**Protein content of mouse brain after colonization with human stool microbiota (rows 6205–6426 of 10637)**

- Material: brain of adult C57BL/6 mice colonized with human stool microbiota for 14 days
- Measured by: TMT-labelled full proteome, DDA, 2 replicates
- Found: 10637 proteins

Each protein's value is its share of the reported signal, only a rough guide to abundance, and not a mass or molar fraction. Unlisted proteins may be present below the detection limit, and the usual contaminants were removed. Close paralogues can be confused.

Rank,Gene,Accession,Protein name,Abundance (ppm)
6205,Pgk2,P09041,Phosphoglycerate kinase 2,9.9
6206,Acap3,Q6NXL5,"Arf-GAP with coiled-coil, ANK repeat and PH domain-containing protein",9.9
6207,Thoc6,Q5U4D9,THO complex subunit 6 homolog,9.9
6208,Syf2,Q9D198,Pre-mRNA-splicing factor SYF2,9.9
6209,Pard3b,Q9CSB4,Partitioning defective 3 homolog B,9.9
6210,Ppp1r3f,Q9JIG4,Protein phosphatase 1 regulatory subunit 3F,9.9
6211,Paip2b,Q91W45,Polyadenylate-binding protein-interacting protein 2B,9.9
6212,Aig1,Q9D8B1,Androgen-induced gene 1 protein,9.9
6213,Slc31a1,Q8K211,High affinity copper uptake protein 1,9.9
6214,Lrrc49,Q91YK0,Leucine-rich repeat-containing protein 49,9.9
6215,Ankh,Q9JHZ2,Mineralization regulator ANKH,9.9
6216,Tpd52l1,O54818,Tumor protein D53,9.9
6217,Tcea3,P23881,Transcription elongation factor A protein 3,9.9
6218,Nelfcd,Q922L6,Negative elongation factor D,9.9
6219,H2-Q10,P01898,"H-2 class I histocompatibility antigen, Q10 alpha chain",9.9
6220,Znf800,Q0VEE6,Zinc finger protein 800,9.8
6221,Prkg2,Q61410,cGMP-dependent protein kinase 2,9.8
6222,Lman2l,P59481,VIP36-like protein,9.8
6223,Ybx3,Q9JKB3,Y-box-binding protein 3,9.8
6224,Cdh18,E9Q9Q6,Cadherin 18,9.8
6225,Nob1,Q8BW10,RNA-binding protein NOB1,9.8
6226,Aven,Q9D9K3,Cell death regulator Aven,9.8
6227,Mphosph8,Q3TYA6,M-phase phosphoprotein 8,9.8
6228,Slc9a3,G3X939,Sodium/hydrogen exchanger 3,9.8
6229,Myd88,P22366,Myeloid differentiation primary response protein MyD88,9.8
6230,Dusp28,Q8BTR5,Dual specificity phosphatase 28,9.8
6231,Ccdc88c,Q6VGS5,Protein Daple,9.8
6232,Ehmt2,Q9Z148,Histone-lysine N-methyltransferase EHMT2,9.8
6233,Cdk5rap2,Q8K389,CDK5 regulatory subunit-associated protein 2,9.8
6234,Obi1,Q8K2Y0,ORC ubiquitin ligase 1,9.8
6235,Armc9,Q9D2I5,LisH domain-containing protein ARMC9,9.8
6236,Trpv4,Q9EPK8,Transient receptor potential cation channel subfamily V member 4,9.8
6237,Rsrc2,A2RTL5,Arginine/serine-rich coiled-coil protein 2,9.8
6238,Serpinf1,P97298,Pigment epithelium-derived factor,9.8
6239,Cfap410,Q8C6G1,Cilia- and flagella-associated protein 410,9.8
6240,Dlg5,E9Q9R9,Disks large homolog 5,9.8
6241,Polr2h,Q923G2,"DNA-directed RNA polymerases I, II, and III subunit RPABC3",9.8
6242,Tnrc6b,Q8BKI2,Trinucleotide repeat-containing gene 6B protein,9.8
6243,Tnip1,Q9WUU8,TNFAIP3-interacting protein 1,9.8
6244,Nudt16l1,Q8VHN8,Tudor-interacting repair regulator protein,9.8
6245,Pdcl,Q9DBX2,Phosducin-like protein,9.8
6246,Fmn1,Q05860,Formin-1,9.8
6247,Elp6,Q8BK75,Elongator complex protein 6,9.7
6248,Mta3,Q924K8,Metastasis-associated protein MTA3,9.7
6249,Mrtfa,Q8K4J6,Myocardin-related transcription factor A,9.7
6250,Trak1,Q6PD31,Trafficking kinesin-binding protein 1,9.7
6251,Glt1d1,A4FUP9,Glycosyltransferase 1 domain-containing protein 1,9.7
6252,Cdhr5,Q8VHF2,Cadherin-related family member 5,9.7
6253,Lgi4,Q8K1S1,Leucine-rich repeat LGI family member 4,9.7
6254,Tulp4,Q9JIL5,Tubby-related protein 4,9.7
6255,Mthfs,Q9D110,5-formyltetrahydrofolate cyclo-ligase,9.7
6256,Usp20,Q8C6M1,Ubiquitin carboxyl-terminal hydrolase 20,9.7
6257,Vps72,Q62481,Vacuolar protein sorting-associated protein 72 homolog,9.7
6258,Shd,O88834,SH2 domain-containing adapter protein D,9.7
6259,Nfat5,Q9WV30,Nuclear factor of activated T-cells 5,9.7
6260,Lsr,Q99KG5,Lipolysis-stimulated lipoprotein receptor,9.7
6261,Zfp512b,Q6PHP4,Zinc finger protein 512B,9.7
6262,Actn3,O88990,Alpha-actinin-3,9.7
6263,Ift27,Q9D0P8,Intraflagellar transport protein 27 homolog,9.7
6264,Nat8l,Q3UGX3,N-acetylaspartate synthetase,9.7
6265,Mpv17,P19258,Mitochondrial inner membrane protein Mpv17,9.7
6266,St8sia3,Q64689,"Alpha-N-acetylneuraminate alpha-2,8-sialyltransferase ST8SIA3",9.7
6267,Tysnd1,Q9DBA6,Peroxisomal leader peptide-processing protease,9.7
6268,Sh3bp5l,Q99LH9,SH3 domain-binding protein 5-like,9.7
6269,Wdr59,Q8C0M0,GATOR2 complex protein WDR59,9.7
6270,Tgfb1i1,Q62219,Transforming growth factor beta-1-induced transcript 1 protein,9.7
6271,Maz,P56671,Myc-associated zinc finger protein,9.7
6272,Ecd,Q9CS74,Protein ecdysoneless homolog,9.7
6273,Prkci,Q62074,Protein kinase C iota type,9.7
6274,Rmnd5a,Q80YQ8,E3 ubiquitin-protein ligase RMND5A,9.7
6275,Vwa1,Q8R2Z5,von Willebrand factor A domain-containing protein 1,9.6
6276,Vasn,Q9CZT5,Vasorin,9.6
6277,Cd2bp2,Q9CWK3,CD2 antigen cytoplasmic tail-binding protein 2,9.6
6278,Slc2a9,Q3T9X0,"Solute carrier family 2, facilitated glucose transporter member 9",9.6
6279,Ntng1,Q8R4G0,Netrin-G1,9.6
6280,Trub1,Q8C0D0,Pseudouridylate synthase TRUB1,9.6
6281,Atp1a4,Q9WV27,Sodium/potassium-transporting ATPase subunit alpha-4,9.6
6282,Plod3,Q9R0E1,Multifunctional procollagen lysine hydroxylase and glycosyltransferase LH3,9.6
6283,Syk,P48025,Tyrosine-protein kinase SYK,9.6
6284,Rc3h1,Q4VGL6,Roquin-1,9.6
6285,Mrpl49,Q9CQ40,Large ribosomal subunit protein mL49,9.6
6286,Penk,P22005,Proenkephalin-A,9.6
6287,Cand2,Q6ZQ73,Cullin-associated NEDD8-dissociated protein 2,9.6
6288,Siglec1,Q62230,Sialoadhesin,9.6
6289,Exosc4,Q921I9,Exosome complex component RRP41,9.6
6290,Alas1,Q8VC19,"5-aminolevulinate synthase, non-specific, mitochondrial",9.6
6291,Q5EBG8,Q5EBG8,Uncharacterized protein C1orf50 homolog,9.6
6292,Kti12,Q9D1R2,Protein KTI12 homolog,9.6
6293,Prkd2,Q8BZ03,Serine/threonine-protein kinase D2,9.6
6294,Slc25a33,Q3TZX3,Solute carrier family 25 member 33,9.6
6295,Aldh1a3,Q9JHW9,Retinaldehyde dehydrogenase 3,9.6
6296,Plekha1,Q8BUL6,Pleckstrin homology domain-containing family A member 1,9.6
6297,Necap2,Q9D1J1,Adaptin ear-binding coat-associated protein 2,9.6
6298,Thg1l,Q9CY52,Probable tRNA(His) guanylyltransferase,9.6
6299,Sidt1,Q6AXF6,SID1 transmembrane family member 1,9.6
6300,Flrt3,Q8BGT1,Leucine-rich repeat transmembrane protein FLRT3,9.6
6301,Tmtc4,Q8BG19,Protein O-mannosyl-transferase TMTC4,9.5
6302,Ghr,P16882,Growth hormone receptor,9.5
6303,Sin3b,Q62141,Paired amphipathic helix protein Sin3b,9.5
6304,Slc41a3,Q921R8,Solute carrier family 41 member 3,9.5
6305,Tstd3,Q9D0B5,Thiosulfate sulfurtransferase/rhodanese-like domain-containing protein 3,9.5
6306,Rrm2b,Q6PEE3,Ribonucleoside-diphosphate reductase subunit M2 B,9.5
6307,Nr2f1,Q60632,COUP transcription factor 1,9.5
6308,Ntpcr,Q9CQA9,Cancer-related nucleoside-triphosphatase homolog,9.5
6309,Get1,Q8K0D7,Guided entry of tail-anchored proteins factor 1,9.5
6310,Usf2,Q64705,Upstream stimulatory factor 2,9.5
6311,Mrpl33,Q9CQP0,Large ribosomal subunit protein bL33m,9.5
6312,Cpne8,Q9DC53,Copine-8,9.5
6313,Xiap,Q60989,E3 ubiquitin-protein ligase XIAP,9.5
6314,Cdc34,Q8CFI2,Ubiquitin-conjugating enzyme E2 R1,9.5
6315,C6,E9Q6D8,Complement component C6,9.5
6316,Carnmt1,Q80UY1,Carnosine N-methyltransferase,9.5
6317,Clp1,Q99LI9,Polyribonucleotide 5'-hydroxyl-kinase Clp1,9.5
6318,Gps2,Q921N8,G protein pathway suppressor 2,9.5
6319,Ccp110,Q7TSH4,Centriolar coiled-coil protein of 110 kDa,9.5
6320,Itpr3,P70227,"Inositol 1,4,5-trisphosphate-gated calcium channel ITPR3",9.5
6321,Szrd1,Q6NXN1,SUZ RNA-binding domain-containing,9.5
6322,Sparc,P07214,SPARC,9.5
6323,Slc33a1,Q99J27,Acetyl-coenzyme A transporter 1,9.5
6324,Slc35a3,Q8R1T4,UDP-N-acetylglucosamine transporter,9.5
6325,Aga,Q64191,N(4)-(beta-N-acetylglucosaminyl)-L-asparaginase,9.5
6326,Kpna4,O35343,Importin subunit alpha-3,9.5
6327,Ca5b,Q9QZA0,"Carbonic anhydrase 5B, mitochondrial",9.5
6328,Pkd2,O35245,Polycystin-2,9.4
6329,Lsm3,P62311,U6 snRNA-associated Sm-like protein LSm3,9.4
6330,Tmppe,D3Z286,Transmembrane protein with metallophosphoesterase domain,9.4
6331,Ubp1,Q811S7,Upstream-binding protein 1,9.4
6332,Btd,Q8CIF4,Biotinidase,9.4
6333,Riox1,Q9JJF3,Ribosomal oxygenase 1,9.4
6334,Habp2,Q8K0D2,Factor VII-activating protease,9.4
6335,Rbms1,Q91W59,"RNA-binding motif, single-stranded-interacting protein 1",9.4
6336,Cck,P09240,Cholecystokinin,9.4
6337,Dnajc28,Q8VCE1,DnaJ homolog subfamily C member 28,9.4
6338,F10,O88947,Coagulation factor X,9.4
6339,Ces2g,E9PV38,Carboxylic ester hydrolase,9.4
6340,Gdpd5,Q640M6,Glycerophosphodiester phosphodiesterase domain-containing protein 5,9.4
6341,Heatr5a,Q5PRF0,HEAT repeat-containing protein 5A,9.4
6342,Hmgcr,Q01237,3-hydroxy-3-methylglutaryl-coenzyme A reductase,9.4
6343,Lrrn1,Q61809,Leucine-rich repeat neuronal protein 1,9.4
6344,Eml5,Q8BQM8,Echinoderm microtubule-associated protein-like 5,9.4
6345,Pf4,Q9Z126,Platelet factor 4,9.4
6346,Ctso,Q8BM88,Cathepsin O,9.4
6347,Drp2,Q05AA6,Dystrophin-related protein 2,9.4
6348,Papln,Q9EPX2,Papilin,9.3
6349,Q9CYS6,Q9CYS6,Uncharacterized protein C2orf72 homolog,9.3
6350,Rpgr,Q9R0X5,X-linked retinitis pigmentosa GTPase regulator,9.3
6351,Rusf1,Q91W34,RUS family member 1,9.3
6352,Dimt1,Q9D0D4,Dimethyladenosine transferase,9.3
6353,Ngdn,Q9DB96,Neuroguidin,9.3
6354,Med12,A2AGH6,Mediator of RNA polymerase II transcription subunit 12,9.3
6355,Gramd2b,Q6PEM6,GRAM domain-containing protein 2B,9.3
6356,Dock2,Q8C3J5,Dedicator of cytokinesis protein 2,9.3
6357,Cela2a,P05208,Chymotrypsin-like elastase family member 2A,9.3
6358,Tpgs1,Q99MS8,Tubulin polyglutamylase complex subunit 1,9.3
6359,Nop16,Q9CPT5,Nucleolar protein 16,9.3
6360,Sfr1,Q8BP27,Swi5-dependent recombination DNA repair protein 1 homolog,9.3
6361,Gga2,Q6P5E6,ADP-ribosylation factor-binding protein GGA2,9.3
6362,Tmem126b,Q9D1R1,"Complex I assembly factor TMEM126B, mitochondrial",9.3
6363,Thap4,Q6P3Z3,Peroxynitrite isomerase THAP4,9.3
6364,Ggt5,Q9Z2A9,Glutathione hydrolase 5 proenzyme,9.3
6365,Q80WR5,Q80WR5,UPF0688 protein C1orf174 homolog,9.3
6366,Tox4,Q8BU11,TOX high mobility group box family member 4,9.3
6367,Smad3,Q8BUN5,Mothers against decapentaplegic homolog 3,9.3
6368,Zcchc8,Q9CYA6,Zinc finger CCHC domain-containing protein 8,9.3
6369,Rtf2,Q99K95,Replication termination factor 2,9.3
6370,Pex12,Q8VC48,Peroxisome assembly protein 12,9.3
6371,Nudt8,Q9CR24,Mitochondrial coenzyme A diphosphatase NUDT8,9.3
6372,Hddc2,Q3SXD3,5'-deoxynucleotidase HDDC2,9.3
6373,Stk11ip,Q3TAA7,Serine/threonine-protein kinase 11-interacting protein,9.3
6374,Anp32e,P97822,Acidic leucine-rich nuclear phosphoprotein 32 family member E,9.3
6375,Spcs3,Q6ZWQ7,Signal peptidase complex subunit 3,9.3
6376,Secisbp2l,Q6A098,Selenocysteine insertion sequence-binding protein 2-like,9.3
6377,Pdlim3,O70209,PDZ and LIM domain protein 3,9.2
6378,Gpatch1,Q9DBM1,G patch domain-containing protein 1,9.2
6379,Asic1,Q6NXK8,Acid-sensing ion channel 1,9.2
6380,Ecel1,Q9JMI0,Endothelin-converting enzyme-like 1,9.2
6381,Kcnj3,P63250,G protein-activated inward rectifier potassium channel 1,9.2
6382,Dgcr8,Q9EQM6,Microprocessor complex subunit DGCR8,9.2
6383,Jam2,Q9JI59,Junctional adhesion molecule B,9.2
6384,Hivep2,Q3UHF7,Transcription factor HIVEP2,9.2
6385,Ints2,Q80UK8,Integrator complex subunit 2,9.2
6386,Csrp2,P97314,Cysteine and glycine-rich protein 2,9.2
6387,Fastkd5,Q7TMV3,"FAST kinase domain-containing protein 5, mitochondrial",9.2
6388,Lpcat2,Q8BYI6,Lysophosphatidylcholine acyltransferase 2,9.2
6389,Ralgps2,Q9ERD6,Ras-specific guanine nucleotide-releasing factor RalGPS2,9.2
6390,Ctdspl2,Q8BG15,CTD small phosphatase-like protein 2,9.2
6391,Rpa2,Q62193,Replication protein A 32 kDa subunit,9.2
6392,Gemin4,Q6P6L6,Gem (Nuclear organelle) associated protein 4,9.2
6393,Pofut2,Q8VHI3,GDP-fucose protein O-fucosyltransferase 2,9.2
6394,Trim12c,D3Z3L3,Tripartite motif-containing 12C,9.2
6395,Zfand1,Q8BFR6,AN1-type zinc finger protein 1,9.2
6396,Med4,Q9CQA5,Mediator of RNA polymerase II transcription subunit 4,9.2
6397,Magee1,Q6PCZ4,Melanoma-associated antigen E1,9.2
6398,Pfkfb4,Q6DTY7,"6-phosphofructo-2-kinase/fructose-2,6-bisphosphatase 4",9.1
6399,Slc25a29,Q8BL03,Mitochondrial basic amino acids transporter,9.1
6400,Sfxn4,Q925N1,Sideroflexin-4,9.1
6401,Pak1ip1,Q9DCE5,p21-activated protein kinase-interacting protein 1,9.1
6402,Fetub,Q9QXC1,Fetuin-B,9.1
6403,Rpia,P47968,Ribose-5-phosphate isomerase,9.1
6404,Fbxo44,Q8BK26,F-box only protein 44,9.1
6405,Sdad1,Q80UZ2,Protein SDA1 homolog,9.1
6406,Znf532,Q6NXK2,Zinc finger protein 532,9.1
6407,Mapk12,O08911,Mitogen-activated protein kinase 12,9.1
6408,Ace2,Q8R0I0,Angiotensin-converting enzyme 2,9.1
6409,Zdhhc8,Q5Y5T5,Palmitoyltransferase ZDHHC8,9.1
6410,Miga1,Q4QQM5,Mitoguardin 1,9.1
6411,Mapda,Q80SY6,N6-Methyl-AMP deaminase,9.1
6412,Mrpl23,O35972,Large ribosomal subunit protein uL23m,9.1
6413,Eeig1,Q78T81,Early estrogen-induced gene 1 protein,9.1
6414,Unc79,Q0KK59,Protein unc-79 homolog,9
6415,Slc29a1,Q9JIM1,Equilibrative nucleoside transporter 1,9
6416,Kctd3,Q8BFX3,BTB/POZ domain-containing protein KCTD3,9
6417,Pde3b,Q61409,"cGMP-inhibited 3',5'-cyclic phosphodiesterase 3B",9
6418,Stk10,O55098,Serine/threonine-protein kinase 10,9
6419,Ppp1r18,Q8BQ30,Phostensin,9
6420,Mrps24,Q9CQV5,Small ribosomal subunit protein uS3m,9
6421,Lmod1,Q8BVA4,Leiomodin-1,9
6422,Fam32a,Q9CR80,Protein FAM32A,9
6423,Aif1l,Q9EQX4,Allograft inflammatory factor 1-like,9
6424,Kifc3,O35231,Kinesin-like protein KIFC3,9
6425,Apaf1,O88879,Apoptotic protease-activating factor 1,9
6426,Xkr6,E9Q6C8,XK-related protein 6,9